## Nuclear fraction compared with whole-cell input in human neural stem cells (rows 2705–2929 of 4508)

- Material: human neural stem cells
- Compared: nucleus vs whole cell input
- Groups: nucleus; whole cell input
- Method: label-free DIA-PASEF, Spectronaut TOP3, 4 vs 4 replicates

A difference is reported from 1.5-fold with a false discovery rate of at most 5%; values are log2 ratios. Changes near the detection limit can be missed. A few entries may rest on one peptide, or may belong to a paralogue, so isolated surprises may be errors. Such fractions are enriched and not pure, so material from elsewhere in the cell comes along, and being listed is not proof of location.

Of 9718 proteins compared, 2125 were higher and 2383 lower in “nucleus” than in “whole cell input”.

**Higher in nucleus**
- ZKSCAN3 [Q9BRR0]; +1.1, 4/4 agree, q=0.006
- TTC7A [Q9ULT0]; +1.1, 3/3 agree, q=0.04
- ARVCF [O00192]; +1.1, 4/4 agree, q=0.002
- ITGAX [P20702]; +1.1, 2/2 agree, q=0.05
- SENP3 [Q9H4L4]; +1.1, 4/4 agree, q=0.001
- ZNF518A [Q6AHZ1]; +1.1, 4/4 agree, q=0.02
- RPS19BP1 [Q86WX3]; +1.1, 4/4 agree, q=0.002
- LRRC41 [Q15345]; +1.1, 4/4 agree, q=0.004
- CHERP [Q8IWX8]; +1.1, 4/4 agree, q=0.002
- PHC1 [P78364]; +1.1, 4/4 agree, q=0.003
- MED12L [Q86YW9]; +1.1, 4/4 agree, q=0.002
- ABCA1 [O95477]; +1.1, 4/4 agree, q=0.02
- ANAPC4 [Q9UJX5]; +1.1, 4/4 agree, q=0.02
- CENPQ [Q7L2Z9]; +1.1, 4/4 agree, q=0.006
- TGIF1 [Q15583]; +1.1, 4/4 agree, q=0.03
- PPP2R3C [Q969Q6]; +1.1, 4/4 agree, q=0.001
- ANKRD12 [Q6UB98]; +1.1, 4/4 agree, q=0.01
- SRSF4 [Q08170]; +1.1, 4/4 agree, q=0.006
- ADAMTS9 [Q9P2N4]; +1.1, 4/4 agree, q=0.001
- SART1 [O43290]; +1.1, 4/4 agree, q=0.001
- VCAN [P13611]; +1.1, 4/4 agree, q=0.02
- NDC1 [Q9BTX1]; +1.1, 4/4 agree, q=0.004
- MRRF [Q96E11]; +1.1, 4/4 agree, q=0.002
- STAG1 [Q8WVM7]; +1.1, 4/4 agree, q=0.009
- SPTBN1 [Q01082]; +1.1, 4/4 agree, q=0.003
- POLM [Q9NP87]; +1.1, 4/4 agree, q=0.01
- KCNN3 [Q9UGI6]; +1.1, 4/4 agree, q=0.01
- TAF6L [Q9Y6J9]; +1.1, 4/4 agree, q=0.002
- TADA1 [Q96BN2]; +1.1, 4/4 agree, q=0.0009
- ZNF397 [Q8NF99]; +1.1, 4/4 agree, q=0.003
- INTS9 [Q9NV88]; +1.1, 4/4 agree, q=0.002
- UPF2 [Q9HAU5]; +1.1, 4/4 agree, q=0.002
- CSNK1G1 [Q9HCP0]; +1.1, 4/4 agree, q=0.004
- TRIM27 [P14373]; +1.1, 4/4 agree, q=0.002
- SF3A1 [Q15459]; +1.1, 4/4 agree, q=0.0006
- FBXW11 [Q9UKB1]; +1.1, 4/4 agree, q=0.0009
- DBF4 [Q9UBU7]; +1.1, 4/4 agree, q=0.004
- CYBA [P13498]; +1.1, 4/4 agree, q=0.006
- HASPIN [Q8TF76]; +1.1, 4/4 agree, q=0.002
- PROS1 [P07225]; +1.1, 4/4 agree, q=0.01
- COL18A1 [P39060]; +1.1, 4/4 agree, q=0.03
- PRKDC [P78527]; +1.1, 4/4 agree, q=0.008
- MLX [Q9UH92]; +1.1, 4/4 agree, q=0.01
- DYNLL1 [P63167]; +1.1, 4/4 agree, q=0.001
- SYN1 [P17600]; +1.1, 2/2 agree, q=0.03
- SNRNP25 [Q9BV90]; +1.1, 3/3 agree, q=0.02
- CORO1C [Q9ULV4]; +1.1, 4/4 agree, q=0.002
- MORF4L2 [Q15014]; +1.1, 4/4 agree, q=0.0003
- MTRFR [Q9H3J6]; +1.1, 3/3 agree, q=0.01
- APEX1 [P27695]; +1.1, 4/4 agree, q=0.0006
- PPHLN1 [Q8NEY8]; +1.1, 4/4 agree, q=0.003
- ZHX1 [Q9UKY1]; +1.1, 4/4 agree, q=0.02
- ZMYM5 [Q9UJ78]; +1.1, 4/4 agree, q=0.02
- PCDHB14 [Q9Y5E9]; +1.1, 4/4 agree, q=0.01
- ZFP1 [Q6P2D0]; +1.1, 4/4 agree, q=0.007
- TMEM134 [Q9H6X4]; +1.1, 4/4 agree, q=0.003
- ZC3H10 [Q96K80]; +1.1, 4/4 agree, q=0.006
- MAGI3 [Q5TCQ9]; +1.1, 4/4 agree, q=0.005
- FNBP4 [Q8N3X1]; +1.1, 4/4 agree, q=0.006
- PIAS4 [Q8N2W9]; +1.1, 4/4 agree, q=0.002
- ZNF76 [P36508]; +1.1, 4/4 agree, q=0.01
- WDR18 [Q9BV38]; +1.1, 4/4 agree, q=0.0006
- TAF8 [Q7Z7C8]; +1.1, 4/4 agree, q=0.0008
- SF3B3 [Q15393]; +1.1, 4/4 agree, q=0.0007
- H1-1 [Q02539]; +1.1, 4/4 agree, q=0.003
- MAL2 [Q969L2]; +1.1, 4/4 agree, q=0.03
- PHLDB2 [Q86SQ0]; +1.1, 4/4 agree, q=0.004
- C2orf42 [Q9NWW7]; +1.1, 4/4 agree, q=0.008
- SUPV3L1 [Q8IYB8]; +1.1, 4/4 agree, q=0.001
- CKAP2 [Q8WWK9]; +1.1, 4/4 agree, q=0.0008
- APBB2 [Q92870]; +1.1, 4/4 agree, q=0.006
- KIFC1 [Q9BW19]; +1.1, 4/4 agree, q=0.004
- GJC1 [P36383]; +1.1, 4/4 agree, q=0.004
- ZNF521 [Q96K83]; +1.1, 4/4 agree, q=0.007
- SRRT [Q9BXP5]; +1.1, 4/4 agree, q=0.0005
- HNRNPH1 [P31943]; +1.1, 4/4 agree, q=0.0007
- CTBP2 [P56545]; +1.1, 4/4 agree, q=0.001
- TMEM67 [Q5HYA8]; +1.1, 4/4 agree, q=0.005
- ZNF614 [Q8N883]; +1.1, 4/4 agree, q=0.04
- PLEKHA7 [Q6IQ23]; +1.1, 4/4 agree, q=0.02
- RTKN2 [Q8IZC4]; +1.1, 4/4 agree, q=0.003
- CEBPZ [Q03701]; +1.1, 4/4 agree, q=0.01
- SHOC2 [Q9UQ13]; +1.1, 4/4 agree, q=0.002
- POLR1E [Q9GZS1]; +1.1, 4/4 agree, q=0.009
- C1orf52 [Q8N6N3]; +1.1, 4/4 agree, q=0.003
- RADX [Q6NSI4]; +1.1, 4/4 agree, q=0.02
- JARID2 [Q92833]; +1.1, 4/4 agree, q=0.003
- MYBBP1A [Q9BQG0]; +1.1, 4/4 agree, q=0.01
- HCFC1 [P51610]; +1.1, 4/4 agree, q=0.005
- BACC1 [Q8IXM2]; +1.1, 4/4 agree, q=0.0009
- RYK [P34925]; +1.1, 4/4 agree, q=0.008
- PDCD11 [Q14690]; +1.1, 4/4 agree, q=0.01
- CSNK1E [P49674]; +1.1, 4/4 agree, q=0.006
- LRRC8A [Q8IWT6]; +1.1, 4/4 agree, q=0.003
- FASTKD1 [Q53R41]; +1.1, 4/4 agree, q=0.01
- DES [P17661]; +1.1, 4/4 agree, q=0.02
- CDH10 [Q9Y6N8]; +1.0, 4/4 agree, q=0.007
- ISG20L2 [Q9H9L3]; +1.0, 4/4 agree, q=0.005
- ANO10 [Q9NW15]; +1.0, 4/4 agree, q=0.01
- DHX35 [Q9H5Z1]; +1.0, 4/4 agree, q=0.002
- PPP1R12B [O60237]; +1.0, 4/4 agree, q=0.01
- ZBTB22 [O15209]; +1.0, 4/4 agree, q=0.006
- PDCD7 [Q8N8D1]; +1.0, 4/4 agree, q=0.001
- WWP2 [O00308]; +1.0, 4/4 agree, q=0.0005
- ABCF1 [Q8NE71]; +1.0, 4/4 agree, q=0.001
- ING2 [Q9H160]; +1.0, 4/4 agree, q=0.002
- GTF3C1 [Q12789]; +1.0, 4/4 agree, q=0.006
- AEBP2 [Q6ZN18]; +1.0, 4/4 agree, q=0.001
- ERBIN [Q96RT1]; +1.0, 4/4 agree, q=0.004
- FAM76B [Q5HYJ3]; +1.0, 4/4 agree, q=0.001
- SQOR [Q9Y6N5]; +1.0, 3/3 agree, q=0.02
- MYL6 [P60660]; +1.0, 4/4 agree, q=0.02
- PRDM15 [P57071]; +1.0, 4/4 agree, q=0.01

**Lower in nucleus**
- BCCIP [Q9P287]; -1.1, 4/4 agree, q=0.01
- SMN1 [Q16637]; -1.1, 4/4 agree, q=0.001
- HARS2 [P49590]; -1.1, 4/4 agree, q=0.003
- GYG1 [P46976]; -1.1, 4/4 agree, q=0.01
- AP1M1 [Q9BXS5]; -1.1, 4/4 agree, q=0.0005
- DCP1B [Q8IZD4]; -1.1, 4/4 agree, q=0.002
- TUBB3 [Q13509]; -1.1, 4/4 agree, q=0.001
- PLPBP [O94903]; -1.1, 4/4 agree, q=0.001
- ATP6V1E1 [P36543]; -1.1, 4/4 agree, q=0.005
- PHLPP1 [O60346]; -1.1, 4/4 agree, q=0.005
- PHYHD1 [Q5SRE7]; -1.1, 4/4 agree, q=0.007
- GSDME [O60443]; -1.1, 4/4 agree, q=0.01
- CCDC117 [Q8IWD4]; -1.1, 4/4 agree, q=0.008
- GLDC [P23378]; -1.1, 4/4 agree, q=0.003
- FIGNL2 [A6NMB9]; -1.1, 4/4 agree, q=0.02
- RACK1 [P63244]; -1.1, 4/4 agree, q=0.0006
- NELL2 [Q99435]; -1.1, 4/4 agree, q=0.01
- STARD4 [Q96DR4]; -1.1, 4/4 agree, q=0.005
- USP32 [Q8NFA0]; -1.1, 4/4 agree, q=0.008
- NMD3 [Q96D46]; -1.1, 4/4 agree, q=0.004
- PTGES2 [Q9H7Z7]; -1.1, 4/4 agree, q=0.003
- MTR [Q99707]; -1.1, 4/4 agree, q=0.005
- CRYBA1 [P05813]; -1.1, 3/3 agree, q=0.01
- MRPL34 [Q9BQ48]; -1.1, 4/4 agree, q=0.005
- ACBD6 [Q9BR61]; -1.1, 4/4 agree, q=0.01
- CASP7 [P55210]; -1.1, 4/4 agree, q=0.005
- RBKS [Q9H477]; -1.1, 4/4 agree, q=0.03
- PPID [Q08752]; -1.1, 4/4 agree, q=0.008
- RTN3 [O95197]; -1.1, 4/4 agree, q=0.002
- DCAF8 [Q5TAQ9]; -1.1, 4/4 agree, q=0.02
- NDUFB7 [P17568]; -1.1, 4/4 agree, q=0.002
- COQ8B [Q96D53]; -1.1, 4/4 agree, q=0.003
- YWHAB [P31946]; -1.1, 4/4 agree, q=0.006
- GEMIN8 [Q9NWZ8]; -1.1, 4/4 agree, q=0.002
- MOB3B [Q86TA1]; -1.1, 4/4 agree, q=0.01
- GRIPAP1 [Q4V328]; -1.1, 4/4 agree, q=0.004
- PSMD4 [P55036]; -1.1, 4/4 agree, q=0.004
- CHMP7 [Q8WUX9]; -1.1, 4/4 agree, q=0.005
- CEP43 [O95684]; -1.1, 4/4 agree, q=0.0009
- RETREG2 [Q8NC44]; -1.1, 4/4 agree, q=0.02
- TANGO6 [Q9C0B7]; -1.1, 4/4 agree, q=0.008
- PDE12 [Q6L8Q7]; -1.1, 4/4 agree, q=0.01
- USP9Y [O00507]; -1.1, 4/4 agree, q=0.03
- PPCDC [Q96CD2]; -1.1, 3/3 agree, q=0.02
- LAMP2 [P13473]; -1.1, 4/4 agree, q=0.003
- POGLUT3 [Q7Z4H8]; -1.1, 4/4 agree, q=0.03
- JMJD7 [P0C870]; -1.1, 4/4 agree, q=0.007
- MAP3K7 [O43318]; -1.1, 4/4 agree, q=0.006
- KIFAP3 [Q92845]; -1.1, 4/4 agree, q=0.002
- URM1 [Q9BTM9]; -1.1, 4/4 agree, q=0.01
- OSBP [P22059]; -1.1, 4/4 agree, q=0.002
- TNPO2 [O14787]; -1.1, 4/4 agree, q=0.01
- ZFYVE16 [Q7Z3T8]; -1.1, 4/4 agree, q=0.005
- ISCA1 [Q9BUE6]; -1.1, 4/4 agree, q=0.003
- STK26 [Q9P289]; -1.1, 4/4 agree, q=0.01
- NEU1 [Q99519]; -1.1, 4/4 agree, q=0.008
- EXOC5 [O00471]; -1.1, 4/4 agree, q=0.007
- COTL1 [Q14019]; -1.1, 4/4 agree, q=0.007
- COMMD9 [Q9P000]; -1.1, 4/4 agree, q=0.004
- UVRAG [Q9P2Y5]; -1.1, 2/2 agree, q=0.02
- B4GALT4 [O60513]; -1.1, 4/4 agree, q=0.007
- ARF5 [P84085]; -1.1, 4/4 agree, q=0.002
- PRRC2B [Q5JSZ5]; -1.1, 4/4 agree, q=0.007
- N4BP1 [O75113]; -1.1, 4/4 agree, q=0.01
- PDCL3 [Q9H2J4]; -1.1, 4/4 agree, q=0.01
- BICD2 [Q8TD16]; -1.1, 4/4 agree, q=0.003
- MACROD1 [Q9BQ69]; -1.1, 4/4 agree, q=0.006
- MCM3 [P25205]; -1.1, 4/4 agree, q=0.004
- SCPEP1 [Q9HB40]; -1.1, 4/4 agree, q=0.01
- MRPS18A [Q9NVS2]; -1.1, 4/4 agree, q=0.009
- WDR91 [A4D1P6]; -1.1, 4/4 agree, q=0.007
- NNT [Q13423]; -1.1, 4/4 agree, q=0.005
- ZBTB18 [Q99592]; -1.1, 4/4 agree, q=0.002
- C2orf69 [Q8N8R5]; -1.1, 4/4 agree, q=0.02
- ELP2 [Q6IA86]; -1.1, 4/4 agree, q=0.004
- SERPING1 [P05155]; -1.1, 4/4 agree, q=0.03
- PDCD5 [O14737]; -1.1, 4/4 agree, q=0.02
- LARP4 [Q71RC2]; -1.1, 4/4 agree, q=0.001
- CHKB [Q9Y259]; -1.1, 4/4 agree, q=0.01
- SART3 [Q15020]; -1.1, 4/4 agree, q=0.0006
- AP5B1 [Q2VPB7]; -1.1, 4/4 agree, q=0.01
- ELP3 [Q9H9T3]; -1.1, 4/4 agree, q=0.009
- MMAA [Q8IVH4]; -1.1, 4/4 agree, q=0.007
- RPL29 [P47914]; -1.1, 4/4 agree, q=0.001
- TRAPPC5 [Q8IUR0]; -1.1, 4/4 agree, q=0.004
- CTSB [P07858]; -1.1, 4/4 agree, q=0.04
- PFKP [Q01813]; -1.1, 4/4 agree, q=0.008
- SCRN2 [Q96FV2]; -1.1, 4/4 agree, q=0.02
- NCALD [P61601]; -1.1, 4/4 agree, q=0.005
- XIAP [P98170]; -1.1, 4/4 agree, q=0.004
- EIF4G1 [Q04637]; -1.1, 4/4 agree, q=0.003
- RABGEF1 [Q9UJ41]; -1.1, 4/4 agree, q=0.003
- ARSA [P15289]; -1.1, 4/4 agree, q=0.04
- CCT6A [P40227]; -1.1, 4/4 agree, q=0.002
- RETREG3 [Q86VR2]; -1.1, 4/4 agree, q=0.01
- NQO1 [P15559]; -1.1, 4/4 agree, q=0.01
- RPL13A [P40429]; -1.1, 4/4 agree, q=0.0007
- ODC1 [P11926]; -1.1, 4/4 agree, q=0.04
- SUMF2 [Q8NBJ7]; -1.1, 4/4 agree, q=0.007
- ADISSP [Q9GZN8]; -1.1, 4/4 agree, q=0.02
- SMURF1 [Q9HCE7]; -1.1, 3/3 agree, q=0.03
- NSDHL [Q15738]; -1.1, 4/4 agree, q=0.02
- GMPS [P49915]; -1.1, 4/4 agree, q=0.008
- ATP6V1B2 [P21281]; -1.1, 4/4 agree, q=0.003
- FTH1 [P02794]; -1.1, 4/4 agree, q=0.005
- TUBB4A [P04350]; -1.1, 4/4 agree, q=0.007
- SLC44A4 [Q53GD3]; -1.1, 4/4 agree, q=0.02
- YWHAQ [P27348]; -1.1, 4/4 agree, q=0.006
- TBC1D22A [Q8WUA7]; -1.1, 4/4 agree, q=0.008
- ST13 [P50502]; -1.1, 4/4 agree, q=0.005
- EIF3B [P55884]; -1.1, 4/4 agree, q=0.002
- PRDX4 [Q13162]; -1.1, 4/4 agree, q=0.02